## Cysts, isoform A (cyst) in Drosophila melanogaster

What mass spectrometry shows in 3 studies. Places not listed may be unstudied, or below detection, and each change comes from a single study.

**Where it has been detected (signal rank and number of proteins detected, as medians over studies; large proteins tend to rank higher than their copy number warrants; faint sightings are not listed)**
• prepupa [rank 3400 of 6900 (1 study)]

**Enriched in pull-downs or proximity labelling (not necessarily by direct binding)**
• meta-loop anchor L34_A39 DNA vs control DNA pull-down — DNA pull-downs of in vitro assembled chromatin from Drosophila melanogaster embryo extract incubated with adult head nuclear extract — 2.1-fold (n=3)
• MIM-Emerald pull-down vs yw control pull-down — anti-GFP pull-downs from salivary glands of third instar Drosophila melanogaster larvae — 4-fold (n=4)